His-Gly

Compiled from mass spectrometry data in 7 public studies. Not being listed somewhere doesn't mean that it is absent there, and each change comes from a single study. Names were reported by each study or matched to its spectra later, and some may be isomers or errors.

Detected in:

- jejunum lumen (Homo sapiens); 1 study
- intestinal lumen (Homo sapiens); 1 study
- stool (Homo sapiens); 1 study
- A549 cells (Homo sapiens); 1 study
- A549 cells (Homo sapiens with Rickettsia parkeri); 1 study
- urine (Homo sapiens); 1 study
- cecal contents (Mus musculus); 1 study
- cecal contents (Mus musculus with Eggerthella lenta); 1 study
- large intestine contents (Mus musculus); 1 study
- large intestine contents (Mus musculus with Eggerthella lenta); 1 study
- small intestine contents (Mus musculus); 1 study
- small intestine contents (Mus musculus with Eggerthella lenta); 1 study
- heart (Mus musculus); 1 study
- hippocampus (Rattus norvegicus); 1 study